## Saccharopine dehydrogenase, putative (PF3D7_0219100), Plasmodium falciparum

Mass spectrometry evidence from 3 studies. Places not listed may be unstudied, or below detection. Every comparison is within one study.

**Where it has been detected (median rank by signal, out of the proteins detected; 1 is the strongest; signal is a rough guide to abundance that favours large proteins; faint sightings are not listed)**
stage V gametocytes | #430 of 2300 (1 study)
gametocytes | #1100 of 4300 (1 study)
cultured cells | #2000 of 4100 (1 study)

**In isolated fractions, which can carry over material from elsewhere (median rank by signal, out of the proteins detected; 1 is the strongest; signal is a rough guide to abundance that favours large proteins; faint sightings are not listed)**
gametocytes, 25-35% sucrose fraction | #280 of 1600 (1 study)
gametocytes, 35-45% sucrose fraction | #380 of 1700 (1 study)
gametocytes, 45-60% sucrose fraction | #480 of 1700 (1 study)

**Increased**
DPL deletion vs wild type, day 6 [Plasmodium falciparum IGP2 gametocytes in cultured human red blood cells]: 1.7-fold (n=4)

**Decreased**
GID1 knockout vs wild type [Plasmodium falciparum parasites in cultured human red blood cells, whole cell lysate]: 1.6-fold (n=5)
GID2 knockout vs wild type [Plasmodium falciparum parasites in cultured human red blood cells, whole cell lysate]: 2.3-fold (n=5)
GD1 knockout vs wild type, day 5 [Plasmodium falciparum gametocytes in cultured human red blood cells]: 2.3-fold (n=5)